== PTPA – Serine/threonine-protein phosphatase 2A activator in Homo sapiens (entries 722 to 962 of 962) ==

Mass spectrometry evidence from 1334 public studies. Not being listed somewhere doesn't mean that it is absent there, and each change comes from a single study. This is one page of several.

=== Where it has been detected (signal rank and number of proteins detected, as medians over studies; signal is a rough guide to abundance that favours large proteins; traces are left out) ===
* IMR-32 cells  #1800 of 3200 (1 study)
* ERα-CALUX cells  #2200 of 4700 (1 study)
* BxPC-3 cells  #1800 of 3300 (3 studies, 1400 to 1800)
* urine  #1500 of 2300 (1 study)
* ileum  #1900 of 3500 (1 study)
* Burkitt lymphoma tumor  #2200 of 4900 (1 study)
* PL-21 cells  #2400 of 5700 (1 study)
* CFPAC-1 cells  #1500 of 2100 (1 study)
* fibroblasts (Homo sapiens with Murine respirovirus)  #2700 of 7300 (1 study)
* HEK293T cells (Homo sapiens with Severe acute respiratory syndrome coronavirus 2)  #2300 of 5200 (1 study)
* H4 neuroglioma cells  #1900 of 3500 (1 study)
* H226 cells  #1800 of 3100 (1 study)
* MO3.13 cells  #1800 of 3200 (1 study)
* tumor-associated macrophages  #2200 of 4700 (2 studies, 1000 to 3400)
* SK-HEP-1 cells  #2000 of 3600 (1 study)
* THP-1 cells (Homo sapiens with Semliki Forest virus)  #2300 of 4900 (1 study)
* MEL202 R625G-DEG cells  #2900 of 7900 (1 study)
* Patu-T cells  #1700 of 2800 (1 study)
* Huh7 cells (Homo sapiens with MERS coronavirus)  #2700 of 6900 (1 study)
* SU-DIPGXIII cells  #1700 of 2600 (1 study)
* HMC3 cells  #3000 of 8100 (2 studies, 1600 to 4400)
* urothelial tumoroids  #2100 of 3800 (1 study)
* UM-UC-3 cells  #2100 of 4100 (2 studies, 1800 to 2500)
* Huh7 cells (Homo sapiens with SARS coronavirus)  #2700 of 6500 (1 study)
* RERF-LC-KJ cells  #1900 of 3300 (1 study)
* VL-17A cells  #2600 of 6100 (1 study)
* HSC-6 cells  #1900 of 3200 (1 study)
* H1975 cells  #1900 of 3000 (1 study)
* KCNR cells  #3200 of 8700 (1 study)
* embryoid bodies  #2900 of 7200 (1 study)
* SeAx cells  #2000 of 3500 (1 study)
* 92-1 cells  #1900 of 2900 (1 study)
* craniopharyngioma  #2100 of 3600 (1 study)
* HK-2 cells  #2300 of 4600 (2 studies, 1600 to 3100)
* PEER cells  #2000 of 3400 (1 study)
* bone marrow mesenchymal stem cells  #2600 of 5500 (2 studies, 1700 to 3400)
* OV231 cells  #2900 of 7200 (1 study)
* transplanted colon organoids  #2400 of 4700 (1 study)
* neuroblastoma cells  #2100 of 3800 (1 study)
* right atrial appendage  #2200 of 3900 (1 study)
* H1944 cells  #1800 of 2700 (1 study)
* bone marrow stromal stem cells  #2100 of 3700 (1 study)
* 293T cells (Homo sapiens with Severe acute respiratory syndrome coronavirus 2)  #3100 of 7600 (1 study)
* Hep3B2.1-7 cells  #2900 of 6600 (1 study)
* bile duct  #2400 of 4600 (1 study)
* frontal lobe  #1900 of 3000 (1 study)
* THP-1 macrophages (Homo sapiens with Vaccinia virus)  #3000 of 7200 (1 study)
* OCI-Ly1 cells  #3200 of 7900 (1 study)
* brown adipocytes  #2000 of 3100 (1 study)
* osteoblasts  #3000 of 7100 (1 study)
* SK-MEL-239 cells  #2500 of 4700 (1 study)
* colon goblet cells  #3000 of 6800 (1 study)
* induced hepatocytes  #2800 of 5900 (1 study)
* hepatocyte spheroids  #2100 of 3200 (3 studies, 1600 to 2300)
* Huh7 cells (Homo sapiens with Severe acute respiratory syndrome coronavirus 2)  #2800 of 5900 (2 studies, 2300 to 3300)
* acute myeloid leukemia cells  #2400 of 4300 (1 study)
* UPMD2 cells  #2100 of 3200 (1 study)
* JJN-3 cells  #3500 of 8400 (1 study)
* BeWo b30 cells  #2200 of 3300 (1 study)
* metastatic pancreatic ductal adenocarcinoma tumor  #3200 of 7000 (1 study)
* AC16 cells (Homo sapiens with Severe acute respiratory syndrome coronavirus 2)  #2600 of 4400 (1 study)
* HK-2 cells (Homo sapiens with Severe acute respiratory syndrome coronavirus 2)  #2600 of 4300 (1 study)
* KYSE-270 cells  #3600 of 8300 (1 study)
* giant cell tumor of bone cells  #3300 of 7000 (1 study)
* osteosarcoma cells  #3400 of 7100 (1 study)
* HFF cells infected with parasites (Toxoplasma gondii with Homo sapiens)  #2500 of 4000 (1 study)
* KBM-7 cells  #3500 of 7500 (1 study)
* OE33 cells  #3000 of 5500 (1 study)
* hepatic stellate cells  #3200 of 6400 (1 study)
* luminal progenitor cells  #3100 of 5800 (1 study)
* RCC4 cells  #3400 of 6300 (1 study)
* D283 Med cells  #4400 of 9600 (1 study)
* SU.86.86 cells  #4000 of 7900 (1 study)
* Flp-In T-REx 293 cells  #4200 of 8300 (1 study)
* MD55A3 cells  #4100 of 7700 (1 study)

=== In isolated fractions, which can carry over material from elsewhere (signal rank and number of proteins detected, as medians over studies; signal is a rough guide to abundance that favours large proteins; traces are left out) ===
* SW480 cells, culture medium  #270 of 5100 (1 study)
* MCF-7 cells, culture medium  #94 of 580 (1 study)
* Jurkat cells, extracellular vesicles  #260 of 3600 (1 study)
* MCF7 cells, cytosol  #150 of 810 (1 study)
* blood, depleted of abundant proteins  #150 of 710 (1 study)
* spinal cord, synaptoneurosomes  #420 of 5500 (1 study)
* RKO cells, culture medium  #310 of 2200 (1 study)
* LS1034 cells, culture medium  #600 of 5700 (1 study)
* angular gyrus, Sarkosyl-soluble fraction  #520 of 4000 (1 study)
* leukocyte- and platelet-rich fibrin, culture medium  #260 of 900 (1 study)
* amniotic epithelial cells, culture medium  #260 of 890 (1 study)
* IMR-90 cells, soluble fraction  #790 of 7100 (1 study)
* MIA PaCa-2 cells, soluble fraction  #430 of 2000 (1 study)
* MDA-MB-231 cells, cytosol  #630 of 4200 (1 study)
* glioblastoma cells, culture medium  #500 of 2300 (2 studies, 480 to 510)
* frontal cortex, aggregate-depleted supernatant  #420 of 1500 (1 study)
* colorectal cancer organoids, culture medium  #670 of 3700 (1 study)
* HPDE cells, culture medium  #490 of 2000 (1 study)
* brain microvascular endothelial cells, culture medium  #460 of 1700 (1 study)
* BEAS-2B cells, cytoplasm  #710 of 3800 (1 study)
* amniotic fluid, extracellular vesicles  #680 of 3400 (1 study)
* WI-26 fibroblasts, culture medium  #530 of 2000 (1 study)
* SiHa cells, cytoplasm  #580 of 2200 (1 study)
* C-33 A cells, cytoplasm  #600 of 2300 (1 study)
* fibroblasts, cytosol (Homo sapiens with Murine respirovirus)  #970 of 5900 (1 study)
* nasal epithelial cells, mucus  #800 of 4000 (1 study)
* white matter, extracellular vesicles  #760 of 3500 (1 study)
* MIA PaCa-2 cells, culture medium  #650 of 2600 (2 studies, 640 to 670)
* seminal plasma, extracellular vesicles  #610 of 2200 (1 study)
* engineered vascular tissue, soluble extract  #1200 of 8100 (1 study)
* myotubes, culture medium  #660 of 2500 (1 study)
* HEK293 cells, cytosol  #780 of 3500 (1 study)
* pancreatic ductal adenocarcinoma cells, secretome  #760 of 3100 (1 study)
* HUVEC, culture medium  #780 of 3100 (1 study)
* foreskin fibroblasts, cytoplasm  #1100 of 5900 (1 study)
* HNSCC cell lines, culture medium  #810 of 3000 (1 study)
* PANC-1 cells, culture medium  #790 of 2800 (1 study)
* KM12L4a cells, culture medium  #800 of 2700 (1 study)
* fetal cortex cerebroids, cellular CHAPS-soluble fraction  #800 of 2700 (1 study)
* fibroblasts, cytosol  #1200 of 6100 (1 study)
* bronchial epithelial cells, mucus  #1000 of 4000 (1 study)
* HEK293 cells, soluble fraction  #1100 of 4300 (1 study)
* retina, RIPA buffer extract  #1100 of 4600 (1 study)
* engineered vascular tissue, ECM-enriched extract (guanidine)  #1500 of 7800 (1 study)
* HEK293F cells, cytoplasm  #1300 of 5700 (1 study)
* iPSC-derived astrocytes, extracellular vesicles  #1100 of 3600 (1 study)
* neuroblastoma xenograft, plasma membrane  #1200 of 4400 (1 study)
* cerebral cortex, synaptoneurosomes  #1400 of 5400 (1 study)
* brain white matter, myelin  #1300 of 4600 (1 study)
* BLaER1 cells, chromatin  #1400 of 4800 (1 study)
* A549 cells, late endosomes (Homo sapiens with Influenza A virus)  #2100 of 7200 (1 study)
* angular gyrus, sarkosyl-insoluble fraction  #2100 of 7500 (1 study)

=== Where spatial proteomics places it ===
* cytosol  U2OS cells, Flp-In 293 cells, HFFF2 cells, HEK293 cells, SGBS adipocytes, SGBS preadipocytes, CFBE41o- cells, A549 cells
* cytoplasm  MRC-5 cells, fibroblasts

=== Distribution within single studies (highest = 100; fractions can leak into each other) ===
* pleura cancer cell lines 100, thyroid cancer cells 89, breast cancer cell lines 81, stomach cancer cell lines 70, down to upper aerodigestive tract cancer cell lines 41
* HCC1419 cells 100, BT-20 cells 90, MCF7 cells 85, T47D cells 83, down to CAL-51 cells 54
* RKO cells 100, HT-29 cells 54, induced pluripotent stem cells 47
* Mono-Mac-6 cells 100, SET-2 cells 96, MM6 cells 95, MM1 cells 95, down to THP-1 cells 34
* A375 cells 100, G-361 cells 60, SH-4 cells 59, RPMI-7951 cells 46, down to SK-MEL-1 cells 42
* TALL-104 cells 100, RPMI-8402 cells 82, COG-LL-402h cells 76, MOLT-4 cells 74, down to PEER cells 36
* COR-L24 cells 100, TT cells 72, KYSE-270 cells 26, SU.86.86 cells 21
* CAL-33 cells 100, Jurkat cells 79, SK-N-AS cells 52, HEK293T cells 48
* Huh7 cells 100, HuH-1 cells 95, SNU-182 cells 92, PH5CH hepatocytes 88, down to HLF cells 43
* MCF7 cells 100, NCI-H1975 cells 78, NCI-H2030 cells 66, Jurkat cells 56, down to K562 cells 29
* Panc 10.05 cells 100, HPAC cells 85, MIA PaCa-2 cells 81, SW1990 cells 71, down to PANC-1 cells 48
* Huh7 cells 100, PH5CH-LTm cells 97, HuH-1 cells 95, PH5CM-LTb1 cells 92, down to HLF cells 43
* NCI-H1975 cells culture medium 100, NCI-H23 cells culture medium 75, NCI-H1437 cells culture medium 50
* SK-OV-3 cells 100, NIH:OVCAR-3 cells 83, A2780 cells 81, KURAMOCHI cells 74, down to CaOV3 cells 37
* red blood cells 100, reticulocytes 71, bone marrow reticulocytes 37
* fractions of neural stem cells: cytosol 100, whole 87, nucleus 25
* BT-549 cells 100, MDA-MB-231 cells 69, MCF10A cells 46
* fractions of MDA-MB-231 cells: large extracellular vesicles 100, blebbisomes 73, motile vesicles 61, small extracellular vesicles 29

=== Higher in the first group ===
* human 22Rv1 prostate cancer cells | PeS-9 (4 µM, 48 h) vs DMSO vehicle | quantified only in PeS-9 48 h (n=3)
* human BT-549 breast cancer cells vs human MCF-10A breast epithelial cells | BT-549 triple-negative breast cancer cells vs non-tumorigenic MCF-10A cells | 2.2× (n=9)
* human Calu-3 cells | SARS-CoV-2 infection (24 h) vs mock | 1.4× (n=3)
* human cerebral organoids derived from stem cells | day 70 vs day 0 of differentiation | 1.4× (n=4)
* human cerebral organoids derived from stem cells | day 120 vs day 0 of differentiation | 1.4× (n=4)
* cerebrospinal fluid from human patients | subarachnoid hemorrhage vs control | 2.1× (n=4)
* cultured human cells | FBL knockdown vs scrambled control, 96 h | 1.4× (n=3)
* human HAP1 cells | USP18 knockout vs wild type, both treated with IFN | 1.6× (n=3)
* human HCT116 colorectal cancer cells | CSC-enriched spheroids in serum-free 3D culture vs adherent parental cells in serum-containing medium | 1.9× (n=3)
* human HEK293T cells | cysteine-free medium vs complete medium (24 h) | 1.7× (n=4)
* human HEK293T cells | MG132 vs DMSO in cysteine-free medium | 2.7× (n=4)
* human HEK293T cells | MLN4924 vs DMSO in cysteine-free medium | 1.9× (n=4)
* human hematopoietic stem cells cultured ex vivo | day 11 vs day 7 of culture | 1.6× (n=4)
* immature hepatocytes (day 16 of differentiation) derived from human embryonic stem cells | HNF4A DNA-binding domain deletion vs wild type, at day 16 | 1.6× (n=4)
* human Huh7.5 hepatoma cells transduced with lentivirus | Zika virus infection vs mock, in empty-vector control cells | 1.9× (n=4)
* human Huh7.5 hepatoma cells transduced with lentivirus | dengue virus 2 infection vs mock, in empty-vector control cells | 1.9× (n=5)
* human imBMEP-A immortalized bone marrow erythroid progenitor cells | day 7 vs day 0 of differentiation | 1.8× (n=8)
* human hiPSC-derived Ngn2-induced neurons vs human hiPSCs | Ngn2-induced neurons (18 days) vs hiPSCs | 2× (n=2)
* human iPSC-derived NGN2-induced glial-free excitatory neurons (igNeurons) differentiated from iPSCs | 9 days of differentiation vs undifferentiated iPSCs | 1.7× (n=3)
* human iPSC-derived NGN2-induced glial-free excitatory neurons (igNeurons) differentiated from iPSCs | day 40 neurons vs undifferentiated iPSCs | 1.5× (n=3)
* human iPSC-derived cells carrying doxycycline-inducible NGN2, cultured feeder-free | day 7 of neuronal induction vs undifferentiated iPSCs | 2× (n=3)
* human KOLF2.1J iPSCs differentiated into neurons in culture | day 10 of neuronal differentiation vs undifferentiated iPSCs | 1.6× (n=5)
* human KOLF2.1J iPSCs differentiated into neurons in culture | day 14 of neuronal differentiation vs undifferentiated iPSCs | 1.9× (n=5)
* human KOLF2.1J iPSCs differentiated into neurons in culture | day 21 of neuronal differentiation vs undifferentiated iPSCs | 1.7× (n=5)
* human KOLF2.1J iPSCs differentiated into neurons in culture | day 28 of neuronal differentiation vs undifferentiated iPSCs | 1.8× (n=5)
* human NGN3-inducible iPSC-derived neurons (NGN3m line) differentiated in culture | day 3 vs day 0 of doxycycline-induced NGN3 differentiation | 1.6× (n=3)
* human K029A melanoma cells | chronic BRAF-inhibitor resistant vs parental, both DMSO-treated | 1.4× (n=3)
* human LUHMES cells differentiated towards neurons in culture | day 15 of differentiation vs day 0, wild type | 2.1× (n=3)
* extracellular vesicles secreted by human MOLM-14 acute myeloid leukemia cells | 100 nM crenolanib vs DMSO control | 1.4× (n=3)
* extracellular vesicles secreted by human MOLM-14 acute myeloid leukemia cells | 10 nM crenolanib plus 50 nM HPI-1 vs DMSO control | 1.4× (n=3)
* human RD embryonal rhabdomyosarcoma cells | STAU1 knockdown vs control | 1.9× (n=3)
* sonicate fluid from arthroplasty components removed at revision surgery from people | periprosthetic joint infection vs non-infectious arthroplasty failure | 1.5× (n=24)
* postoperative abdominal drain fluid from patients after pancreatic surgery | postoperative leakage vs no leakage, day 1 after surgery | 2.1× (n=14)
* postoperative abdominal drain fluid from patients after pancreatic surgery | postoperative leakage vs no leakage, day 3 after surgery | 1.7× (n=14)
* culture supernatant of human THP-1 cells | TNF plus cycloheximide (24 h) vs before treatment | 2.3× (n=4)
* tissue-engineered human veins | reconditioning with whole blood vs decellularized | 1.3× (n=15)

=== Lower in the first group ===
* angular gyrus of human brain, sarkosyl-insoluble fraction | Alzheimer's disease vs age-matched controls | 1.8× (n=44)
* human ASC/TERT1 adipose-derived mesenchymal stem cells carrying an empty vector | osteogenic induction for 14 days vs growth medium (day 0), mock control cells | 1.8× (n=3)
* primary B cells isolated from human peripheral blood and cultured | EBV infection (2 days) vs uninfected | 1.4× (n=3)
* primary B cells isolated from human peripheral blood and cultured | EBV infection (4 days) vs uninfected | 1.7× (n=3)
* primary B cells isolated from human peripheral blood and cultured | EBV infection (7 days) vs uninfected | 1.8× (n=3)
* primary B cells isolated from human peripheral blood and cultured | EBV infection (14 days) vs uninfected | 1.7× (n=3)
* primary B cells isolated from human peripheral blood and cultured | EBV infection (28 days) vs uninfected | 1.6× (n=3)
* human bone marrow-derived mesenchymal stromal cells expanded in culture | adipogenic differentiation (14 days) vs undifferentiated | 2.4× (n=5)
* human bone marrow reticulocytes vs human circulating reticulocytes isolated from peripheral blood | bone marrow (immature) reticulocytes vs circulating reticulocytes | 1.9× (n=4)
* cultured human cells | STM METTL3 inhibitor vs DMSO | 1.4× (n=4)
* frontal cortex tissue homogenates from human donors | cerebral amyloid angiopathy vs non-demented controls (Braak 0-3) | 1.8× (n=5)
* human HCT116 colorectal carcinoma cells | auranofin vs untreated control | 1.8× (n=3)
* human HEK293T cells | cPDS vs untreated | 1.6× (n=5)
* human HFF-1 foreskin fibroblasts | HCMV infection (72 h) vs mock, in wild-type cells | 1.8× (n=4)
* human HFFF-TERT fibroblasts | MG132 (from 2 h after infection) vs no MG132, in vaccinia virus infection at 12 h | 1.7× (n=3)
* human induced pluripotent stem cells 201B7 vs human dermal fibroblasts HDF1388 in culture | iPSC 201B7 vs parental dermal fibroblasts | 33× (n=3)
* small extracellular vesicles from the supernatant of human iPSC-derived astrocytes | JC polyomavirus infection (day 14) vs mock infection | 1.6× (n=4)
* small extracellular vesicles from the supernatant of human iPSC-derived astrocytes | JC polyomavirus infection (day 21) vs mock infection | 1.9× (n=4)
* human NGN3-inducible iPSC-derived neurons (NGN3m line) differentiated in culture | day 5 vs day 3 of doxycycline-induced NGN3 differentiation | 1.9× (n=3)
* human iPSC-derived (KOLF2.1J) neurons differentiated for 21 days | HSV-1 (MOI 1, 5 days) vs mock infection | 1.7× (n=3)
* human Ff-I01 iPSCs differentiated into hepatocyte-like cells in 2D culture | day 4 of differentiation vs day 0 iPSCs | 1.8× (n=2)
* human Ff-I01 iPSCs differentiated into hepatocyte-like cells in 2D culture | day 7 of differentiation vs day 0 iPSCs | 2.6× (n=3)
* human Ff-I01 iPSCs differentiated into hepatocyte-like cells in 2D culture | day 9 of differentiation vs day 0 iPSCs | 2.3× (n=3)
* human Ff-I01 iPSCs differentiated into hepatocyte-like cells in 2D culture | day 11 of differentiation vs day 0 iPSCs | 2.9× (n=3); this study has 3 more such comparisons
* monocyte-derived myeloid cells from healthy human blood donors vs monocytes from healthy human blood donors | M2 macrophages vs monocytes | 1.6× (n=3)
* monocyte-derived myeloid cells from healthy human blood donors | CAF-induced MDSC vs immature dendritic cells | 1.5× (n=3)
* human PaTu-8902 pancreatic cancer cells | 500 nM brequinar (7 days) vs DMSO | 1.4× (n=3)
* human ReNcell neural stem cells differentiated into neurons | day 18 vs day 0 of neuronal induction, 3D culture | 1.5× (n=2)
* human SH-SY5Y neuroblastoma cells | retinoic acid in 10% FBS for 6 days vs undifferentiated | 1.6× (n=3)
* human UM-Chor1 chordoma cells expressing Cas9 | TBXT-inhibiting DARPin D4 vs control DARPin E3_5, both with non-targeting sgRNA | 1.7× (n=3)

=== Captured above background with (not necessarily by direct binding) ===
* streptavidin pull-downs of cell-surface proximity-labelled human MEL562 melanoma cells | TLR7 probe vs IgG control | 30× (n=3)

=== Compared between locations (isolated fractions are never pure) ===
* Homo sapiens | primary adipocytes vs stromal vascular fraction | 1.6× lower (n=7)
* archival FFPE triple-negative breast cancer tissue, laser-microdissected cellular neighborhoods | immune-enriched vs tumor-enriched cellular neighborhood | 2.1× higher (n=4)
* Homo sapiens CD4+ T cells | nucleus vs cytosol, resting cells | 3.1× lower (n=3)
* Homo sapiens CD4+ T cells | membrane/organelle fraction vs cytosol, resting cells | 2.5× lower (n=3)
* cortical brain tissue of healthy adult humans | isolated cerebral vessels vs bulk cortical tissue | 3.4× lower (n=4)
* Homo sapiens cultured cells | nucleus vs cytoplasm in mock-infected cells | 5.2× lower (n=4)
* conditioned medium of human DiFi colorectal cancer cells | supermeres vs extracellular vesicle pellet, 2D culture | quantified only in Supermere 2D (n=3)
* conditioned medium of human DiFi colorectal cancer cells | supermeres vs extracellular vesicle pellet, 3D culture | 4.2× higher (n=3)
* Homo sapiens | fibroblasts vs embryonic stem cells | 1.7× lower (n=3)
* Homo sapiens | fibroblasts vs iPSCs | 1.3× higher (n=3)
* Homo sapiens foreskin fibroblasts | nuclear vs cytoplasmic fraction, mock-infected | 18× lower (n=3)
* Homo sapiens HEK293F cells | nuclear fraction vs cytoplasmic fraction | 4.4× lower (n=4)
* Homo sapiens | HepG2 cells vs PH5CH hepatocytes | 1.5× lower (n=3)
* Homo sapiens | HLE cells vs PH5CH hepatocytes | 1.8× lower (n=3)
* Homo sapiens | Huh-7 Lunet hepatoma cells vs HEK293 cells | 1.9× higher (n=4)
* Homo sapiens | hiPS cells vs HEK293 cells, both carrying inducible KRAB-dCas9 | 1.9× higher (n=3)
* Homo sapiens | KURAMOCHI vs CAOV3 cells | 2× higher (n=6)
* Homo sapiens | liver sinusoidal endothelial cells vs hepatocytes | 3.4× higher (n=3)
* Homo sapiens | low-density vs normal-density neutrophils, both from G-CSF-treated donors | 2.2× lower (n=6)
* Homo sapiens | MCF-7 vs HEK293 cells | 2.8× higher (n=3)
* extracellular vesicles from human MDA-MB-231 breast cancer cells | MoVes vs small EVs | 2.1× higher (n=3)
* Homo sapiens | monocytes vs CD8+ T cells | 1.5× higher (n=4)
* human neural stem cells | nucleus vs whole cell input | 3.1× lower (n=4)
* human neural stem cells | nucleus vs cytosol | 3.7× lower (n=4)
* Homo sapiens | red blood cells vs dermal interstitial fluid | 5.5× higher (n=5)
* Homo sapiens | RKO cells vs iPSCs | 2.1× higher (n=3)

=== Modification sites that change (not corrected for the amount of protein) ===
* K337 acetylation (Q15257): human HAP1 cells | HDAC3 knockout with catalytically inactive HDAC3 vs wild type | 1.6× lower (n=3)